== OJ1340_C08.131, Eukaryotic translation initiation factor 6, Oryza sativa ==

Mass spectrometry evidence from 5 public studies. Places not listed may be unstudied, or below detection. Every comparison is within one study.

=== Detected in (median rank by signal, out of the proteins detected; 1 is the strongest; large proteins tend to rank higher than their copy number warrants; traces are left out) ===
  cultured cells	#660 of 1900 (1 study)
  leaf	#2600 of 8900 (2 studies, 1500 to 3600)
  seedling	#2700 of 4200 (1 study)
  seed	#3600 of 6000 (1 study)

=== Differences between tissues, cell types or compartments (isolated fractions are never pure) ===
  seed vs leaf, in Oryza sativa: 1.9× higher (n=3)